TCDM_00259, Enoyl-CoA hydratase, Trypanosoma cruzi [V5DTT7]

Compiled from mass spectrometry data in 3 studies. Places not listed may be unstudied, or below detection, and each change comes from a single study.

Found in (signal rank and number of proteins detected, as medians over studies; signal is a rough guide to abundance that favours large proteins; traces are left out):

cultured cells (Trypanosoma cruzi with Rattus norvegicus): #190 of 3100 (1 study)
cultured cells: #360 of 3200 (3 studies, 300 to 520)
cultured cells: #470 of 1900 (1 study)

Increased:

Trypanosoma cruzi Sylvio X10 metacyclic trypomastigotes purified from culture vs Trypanosoma cruzi Sylvio X10 epimastigotes from axenic culture | metacyclic trypomastigotes vs epimastigotes | 1.7x (n=4)
Trypanosoma cruzi Sylvio X10 amastigotes purified from infected H9-C2 cardiomyocyte cultures vs Trypanosoma cruzi Sylvio X10 epimastigotes from axenic culture | amastigotes vs epimastigotes | 1.6x (n=4)